MLC3SM (Myosin light chain alkali, smooth-muscle isoform), Danio rerio

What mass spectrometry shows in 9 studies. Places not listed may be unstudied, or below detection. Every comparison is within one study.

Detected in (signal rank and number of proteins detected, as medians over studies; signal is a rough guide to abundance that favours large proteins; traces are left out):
endothelial cells — #25 of 2000 (1 study)
PAC2 cells — #130 of 6400 (1 study)
larval trunk — #260 of 5700 (1 study)
eye — #220 of 1700 (2 studies, 160 to 280)
heart — #240 of 1200 (1 study)
embryo — #680 of 3800 (1 study)
tectum and habenula — #360 of 720 (1 study)
telencephalon — #360 of 700 (1 study)
larva — #510 of 1300 (1 study)

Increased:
zebrafish PAC2 embryonic cell line cultured cells | day 14 (stationary phase) vs day 8 (exponential phase) | 1.7-fold (n=4)